Homo sapiens UTP4, U3 small nucleolar RNA-associated protein 4 homolog (entries 1 to 222 of 667)

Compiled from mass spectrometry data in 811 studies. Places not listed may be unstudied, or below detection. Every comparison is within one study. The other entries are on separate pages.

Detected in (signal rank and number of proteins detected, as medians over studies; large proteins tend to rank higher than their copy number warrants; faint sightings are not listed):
OV231 cells	no. 470 of 7200 (1 study)
TIG-3 cells	no. 470 of 6700 (1 study)
RCC4 cells	no. 500 of 6300 (1 study)
PSN1 cells	no. 690 of 8900 (1 study)
pancreatic cancer cells	no. 610 of 6300 (3 studies, 570 to 1700)
SNU-C5 cells (Homo sapiens with Escherichia coli)	no. 750 of 9100 (1 study)
osteosarcoma cells	no. 660 of 7100 (1 study)
SNU-C5 cells	no. 740 of 8000 (1 study)
giant cell tumor of bone cells	no. 720 of 7000 (1 study)
PEO1 cells	no. 710 of 6300 (1 study)
KYSE-270 cells	no. 920 of 8300 (1 study)
D283 Med cells	no. 1000 of 9600 (1 study)
cancer cell lines	no. 900 of 6900 (2 studies, 650 to 1200)
A549 cells (Homo sapiens with Human adenovirus C serotype 5)	no. 830 of 5600 (1 study)
CHP-212 cells	no. 500 of 1900 (1 study)
bone marrow mesenchymal stem cells	no. 970 of 7100 (1 study)
SU.86.86 cells	no. 1100 of 7900 (1 study)
acute myeloid leukemia cells	no. 800 of 4300 (1 study)
A549-ACE2 cells (Homo sapiens with Severe acute respiratory syndrome-related coronavirus)	no. 940 of 5700 (1 study)
trophectoderm-like cells	no. 1200 of 8600 (1 study)
OV81.2 cells	no. 1100 of 7200 (1 study)
MAST109 cells	no. 1200 of 8700 (1 study)
KCNR cells	no. 1200 of 8700 (1 study)
MEL202 R625G-DEG cells	no. 1200 of 7900 (1 study)
Flp-In T-REx 293 cells	no. 1300 of 8300 (1 study)
Huh7 cells (Homo sapiens with MERS coronavirus)	no. 1200 of 6900 (1 study)
N/TERT-1 keratinocytes	no. 1200 of 6900 (1 study)
T2 cells	no. 980 of 4700 (1 study)
SK-N-BE(2) cells (Homo sapiens with Human alphaherpesvirus 3)	no. 1100 of 5600 (1 study)
tumor pericytes	no. 1100 of 5600 (1 study)
embryonic stem cells	no. 1200 of 7100 (6 studies, 620 to 3000)
1321N1 cells	no. 1500 of 11000 (1 study)
JeKo-1 cells	no. 1100 of 5500 (1 study)
NALM-6 cells	no. 1400 of 8100 (1 study)
Mast97 cells	no. 1400 of 8700 (1 study)
VM-Cub-1 cells	no. 750 of 2400 (1 study)
fibroblasts (Homo sapiens with Human betaherpesvirus 5)	no. 1300 of 6900 (1 study)
Flp-In 293 cells	no. 1400 of 7700 (1 study)
HMC3 cells	no. 1400 of 8100 (2 studies, 1100 to 1700)
NCI-H1568 cells	no. 1300 of 7200 (1 study)
HaCaT cells (Homo sapiens with Human alphaherpesvirus 1)	no. 1200 of 5800 (1 study)
prostate cancer cells	no. 1400 of 7100 (3 studies, 1300 to 2800)
low-grade serous ovarian cancer cells	no. 960 of 3400 (1 study)
CD8+ CAR-T cells	no. 1300 of 6400 (1 study)
Panc 10.05 cells	no. 1300 of 5500 (1 study)
A2780 cells	no. 1500 of 7300 (3 studies, 1400 to 1700)
HEK293T cells (Homo sapiens with Severe acute respiratory syndrome coronavirus 2)	no. 1200 of 5200 (1 study)
SW620 cells	no. 1400 of 6500 (5 studies, 700 to 2300)
MO3.13 cells	no. 850 of 2400 (2 studies, 810 to 890)
Patu-T cells	no. 910 of 2800 (1 study)
SF188 cells	no. 910 of 2800 (1 study)
RH36 cells	no. 1100 of 4300 (1 study)
OVCAR-3 cells	no. 1600 of 8700 (2 studies, 760 to 2500)
cultured cancer cells	no. 1600 of 8300 (1 study)
ES-2 cells	no. 1200 of 4800 (1 study)
293T cells (Homo sapiens with Severe acute respiratory syndrome coronavirus 2)	no. 1500 of 7600 (1 study)
EGI-1 cells	no. 1400 of 5800 (1 study)
293T cells	no. 1300 of 5400 (2 studies, 1100 to 1600)
LP-1 cells	no. 1600 of 8100 (1 study)
LS180 cells	no. 1900 of 11000 (1 study)
NCI-H929 cells	no. 1700 of 8500 (1 study)
SNU-423 cells	no. 1500 of 6600 (1 study)
T-REx-293 cells	no. 1500 of 7100 (2 studies, 1300 to 1800)
GP2d cells	no. 1400 of 6200 (1 study)
MIA PaCa-2 cells	no. 1400 of 6100 (9 studies, middle half 1200 to 1700)
MDA-MB-231-LM2 cells	no. 1400 of 5600 (1 study)
HPAC cells	no. 1500 of 6100 (1 study)
SK-MEL-239 cells	no. 1300 of 4700 (1 study)
BE(2)-C cells	no. 1400 of 5400 (2 studies, 1100 to 1700)
urothelial cells (Homo sapiens with BK polyomavirus)	no. 1600 of 7500 (1 study)
RC-K8 cells	no. 1700 of 7800 (1 study)
Ramos cells	no. 1300 of 4500 (5 studies, 280 to 2800)
urothelial cells	no. 1600 of 7500 (1 study)
HD-MB03 cells	no. 1200 of 4300 (2 studies, 1200 to 1300)
K029A cells	no. 1500 of 6600 (1 study)
glioblastoma cells	no. 1600 of 7200 (3 studies, 1400 to 6400)
A673 cells	no. 1500 of 5900 (2 studies, 1100 to 1800)
IMR-32 cells	no. 1100 of 3200 (1 study)
HMy2.C1R cells	no. 1700 of 7700 (1 study)
LNCaP AI cells	no. 1600 of 6700 (1 study)
U1 cells (Homo sapiens with Human immunodeficiency virus 1)	no. 1600 of 6400 (1 study)
DU145 cells	no. 1500 of 6200 (2 studies)
TEX cells	no. 1600 of 6800 (1 study)
HAP1 cells	no. 1600 of 7000 (12 studies, middle half 1300 to 2100)
A375 cells	no. 1500 of 6000 (12 studies, middle half 1400 to 2200)
SW480 and SW620 cells	no. 1200 of 3700 (1 study)
induced pluripotent stem cells	no. 1700 of 7300 (17 studies, middle half 1300 to 1800)
renal proximal tubular epithelial cells (Homo sapiens with BK polyomavirus)	no. 1700 of 7500 (1 study)
RD cells	no. 1800 of 7700 (2 studies, 1500 to 2000)
foreskin fibroblasts	no. 1700 of 7200 (1 study)
U-87 MG cells	no. 1700 of 7400 (3 studies, 1300 to 2400)
LM2 cells	no. 1700 of 7400 (1 study)
HEK293T cells	no. 1500 of 5600 (36 studies, middle half 1300 to 2000)
iPSC-derived endothelial cells	no. 1700 of 6700 (1 study)
osteoblasts	no. 1700 of 7100 (1 study)
A375R cells	no. 1500 of 5600 (1 study)
SW1463 cells	no. 1900 of 8600 (1 study)
JHOC-5 cells	no. 1700 of 6900 (2 studies, 1500 to 1900)
LS1034 cells	no. 1800 of 7900 (1 study)
kidney tubular epithelial cells	no. 2000 of 9200 (1 study)
1411H cells	no. 940 of 2100 (1 study)
HEK293 Flp-In cells	no. 1900 of 8400 (1 study)
SCaBER cells	no. 1500 of 5400 (1 study)
CD4+ T cells	no. 1800 of 7700 (2 studies, 900 to 2800)
NCI-H23 cells	no. 1500 of 5400 (2 studies, 1400 to 1700)
MCF10A cells	no. 1800 of 7200 (5 studies, 1200 to 2800)
Calu-3 cells (Homo sapiens with Severe acute respiratory syndrome coronavirus 2)	no. 1800 of 7400 (4 studies, 1400 to 2500)
HCT116 cells	no. 1600 of 5600 (30 studies, middle half 1300 to 1800)
renal proximal tubular epithelial cells	no. 1800 of 7500 (1 study)
BLM cells	no. 1900 of 7700 (1 study)
QBI-293 cells	no. 1800 of 7000 (1 study)
1BR3-hTERT cells	no. 1800 of 7400 (1 study)
pluripotent stem cells	no. 1600 of 5600 (1 study)
MEG-01 cells	no. 1800 of 7300 (2 studies, 1600 to 2100)
A549 cells (Homo sapiens with Simian adenovirus Y25 with Severe acute respiratory syndrome coronavirus 2)	no. 1700 of 6400 (1 study)
stem cell-derived cerebral organoids	no. 1600 of 5600 (1 study)
Calu-3 cells	no. 1800 of 7400 (2 studies, 1200 to 2500)
iPSC-derived cardioids	no. 1500 of 4600 (1 study)
Burkitt lymphoma tumor	no. 1500 of 4900 (1 study)
NIH:OVCAR-3 cells	no. 1500 of 4900 (1 study)
A549 cells (Homo sapiens with Influenza A virus)	no. 1800 of 7100 (4 studies, 1200 to 3000)
RKO cells	no. 1700 of 5900 (7 studies, 1400 to 2100)
OE33 cells	no. 1500 of 4600 (2 studies, 1400 to 1500)
fibroblasts (Homo sapiens with Murine respirovirus)	no. 1900 of 7300 (1 study)
AGS cells	no. 1600 of 5300 (3 studies, 1500 to 2000)
JJN-3 cells	no. 2000 of 8400 (1 study)
H460 cells	no. 1500 of 4800 (2 studies, 940 to 2100)
CHME3 cells	no. 1300 of 3800 (1 study)
Caco-2 cells (Homo sapiens with Severe acute respiratory syndrome coronavirus 2)	no. 1600 of 5100 (4 studies, 1200 to 2200)
Hep3B2.1-7 cells	no. 1800 of 6600 (1 study)
LUHMES cells	no. 1500 of 4700 (2 studies, 1300 to 1700)
UM-UC-3 cells	no. 1400 of 4100 (2 studies, 1300 to 1600)
gastric cancer cell lines	no. 1900 of 7500 (1 study)
A549 cells	no. 1800 of 6400 (23 studies, middle half 1500 to 2500)
HepG2 cells	no. 1800 of 6400 (18 studies, middle half 1600 to 2300)
Merkel cell carcinoma xenograft tumor (Homo sapiens with Mus musculus)	no. 2300 of 11000 (1 study)
urothelial tumoroids	no. 1400 of 3800 (1 study)
OPM-2 cells	no. 2000 of 8100 (1 study)
CHLA-266 cells	no. 1200 of 2700 (1 study)
SUM159PT cells	no. 1700 of 5600 (5 studies, 1300 to 2400)
H441 cells	no. 1900 of 7600 (3 studies, 1700 to 2300)
fibroblasts (Homo sapiens with human cytomegalovirus)	no. 1800 of 6600 (1 study)
Huh7 cells	no. 1900 of 7300 (10 studies, middle half 1500 to 2500)
cervical squamous cell carcinoma cells	no. 1800 of 6300 (1 study)
SIG-M5 cells	no. 1700 of 5800 (1 study)
IGROV1 cells	no. 1600 of 5200 (1 study)
AMO-1 cells	no. 1600 of 5300 (1 study)
HaCaT cells	no. 1700 of 5800 (5 studies, 1100 to 3300)
HEK293 cells	no. 1800 of 6600 (37 studies, middle half 1600 to 2500)
luminal progenitor cells	no. 1700 of 5800 (1 study)
RMG-1 cells	no. 1200 of 2500 (1 study)
neuroblastoma cells	no. 1400 of 3800 (1 study)
SH-SY5Y cells	no. 2000 of 7500 (12 studies, middle half 1600 to 2500)
HUVEC-CS cells	no. 1800 of 5900 (1 study)
embryoid bodies	no. 2000 of 7200 (1 study)
OMM2.3 cells	no. 1300 of 3300 (1 study)
HL-60 cells	no. 1800 of 5700 (3 studies, 780 to 2000)
cultured breast cell line	no. 2000 of 6900 (1 study)
LN-229 cells	no. 1300 of 2900 (1 study)
U937 cells	no. 1700 of 5400 (6 studies, 1100 to 2100)
SK-MEL-147 cells	no. 2100 of 8000 (1 study)
OCI-Ly1 cells	no. 2100 of 7900 (1 study)
HEL92.1.7 cells	no. 1800 of 5800 (1 study)
WPMY-1 cells	no. 1300 of 3100 (1 study)
143B cells	no. 1600 of 4500 (1 study)
K562 cells	no. 1900 of 6200 (20 studies, middle half 1400 to 2200)
fibroblasts	no. 2000 of 6800 (5 studies, 1600 to 3200)
Caco-2 cells	no. 1600 of 4500 (3 studies, 1500 to 1700)
SKOV3-IP1 cells	no. 1900 of 6300 (1 study)
SW480 cells	no. 2000 of 6700 (8 studies, middle half 1500 to 2700)
HT-29 cells	no. 2100 of 7100 (6 studies, 420 to 3200)
hTERT RPE-1 cells	no. 2200 of 7800 (2 studies, 1700 to 2600)
A549-ACE2 cells	no. 1800 of 5700 (3 studies, 980 to 2200)
dermal microvascular endothelial cells	no. 2000 of 6700 (2 studies, 1400 to 2600)
ovarian clear cell carcinoma cells	no. 1900 of 6100 (1 study)
SK-BR-3 cells	no. 1600 of 4400 (2 studies, 1300 to 1900)
H1299 cells	no. 1900 of 5900 (2 studies, 1500 to 2300)
A549-ACE2 cells (Homo sapiens with Severe acute respiratory syndrome coronavirus 2)	no. 1900 of 5700 (3 studies, 990 to 2200)
U2OS cells	no. 1700 of 4800 (18 studies, middle half 1200 to 2100)
SiHa cells (Homo sapiens with Human papillomavirus type 16)	no. 1600 of 3900 (1 study)
Jurkat cells	no. 2000 of 6500 (10 studies, middle half 1800 to 2100)
PLB-985 cells	no. 1900 of 5900 (1 study)
RS4;11 cells	no. 1900 of 5800 (1 study)
HSC-6 cells	no. 1400 of 3200 (1 study)
KG-1 cells	no. 2000 of 6000 (1 study)
MDA-MB-468 cells	no. 2000 of 6200 (4 studies, 1500 to 2300)
PC-3 and PC-3M cells	no. 1300 of 2600 (1 study)
RT-112 cells	no. 1300 of 2600 (1 study)
LS174T cells	no. 1800 of 4700 (2 studies, 1600 to 1900)
epithelial cells	no. 1400 of 2900 (1 study)
HT-1080 cells	no. 1800 of 5000 (5 studies, 1200 to 2800)
SK-N-BE(2)-C cells	no. 1800 of 4700 (1 study)
colorectal cancer organoids	no. 2000 of 6300 (2 studies, 1400 to 2700)
SW1710 cells	no. 1300 of 2500 (1 study)
iPSC-derived cardiac cells	no. 2200 of 6800 (1 study)
Huh7 cells (Homo sapiens with SARS coronavirus)	no. 2100 of 6500 (1 study)
HFFF2 cells (Homo sapiens with Human betaherpesvirus 5)	no. 2200 of 6800 (1 study)
OCI cells	no. 1400 of 2900 (1 study)
KMS-34 cells	no. 1800 of 4700 (1 study)
SKM-1 cells	no. 2000 of 6000 (1 study)
urothelial tumor cells	no. 1600 of 3700 (1 study)
THP-1 macrophages (Homo sapiens with Vaccinia virus)	no. 2200 of 7200 (1 study)
ME-1 cells	no. 2000 of 5800 (1 study)
NB1 cells	no. 2400 of 8300 (2 studies, 1700 to 3100)
AML blasts	no. 2000 of 5800 (2 studies, 1300 to 2700)
PC-3 cells	no. 2100 of 6400 (7 studies, 2000 to 3100)
THP-1 cells (Homo sapiens with Semliki Forest virus)	no. 1900 of 4900 (1 study)
OVSAHO cells	no. 1900 of 5000 (1 study)
Huh7 cells (Homo sapiens with Severe acute respiratory syndrome coronavirus 2)	no. 2100 of 5900 (2 studies, 1600 to 2500)
H1792 cells	no. 1500 of 2900 (1 study)
MelJuSo cells	no. 1900 of 5000 (2 studies, 1700 to 2200)
T-ALL cells	no. 1900 of 4800 (2 studies, 1300 to 2500)
iPSC-derived neurons	no. 2400 of 7500 (4 studies, 1800 to 4000)
A549 cells (Homo sapiens with Influenza B virus)	no. 2000 of 5300 (1 study)
HUVEC	no. 2200 of 6500 (5 studies, 1600 to 3600)
SD-1 cells	no. 2100 of 5700 (1 study)
cultured adipocytes	no. 2100 of 6000 (1 study)
lymphoma cell lines	no. 2600 of 9100 (1 study)
KG-1a cells	no. 2100 of 6000 (1 study)
KM12 cells	no. 2000 of 5500 (2 studies, 1200 to 2900)
SCC13 cells	no. 1800 of 4400 (1 study)
lymphoblastoid cells	no. 1400 of 2700 (1 study)